**Plasmodium falciparum PF3D7_1200700, Acyl-CoA synthetase [Q8I638]**

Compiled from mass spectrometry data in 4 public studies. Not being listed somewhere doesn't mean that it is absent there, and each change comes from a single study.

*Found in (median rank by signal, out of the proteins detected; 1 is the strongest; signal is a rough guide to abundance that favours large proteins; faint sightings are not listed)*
asexual blood stage (Plasmodium falciparum with Homo sapiens) — #1100 of 5900 (1 study)
gametocytes — #1100 of 4300 (1 study)
cultured cells — #1300 of 3800 (2 studies, 940 to 1700)
cultured cells (Plasmodium falciparum with Homo sapiens) — #1800 of 2600 (1 study)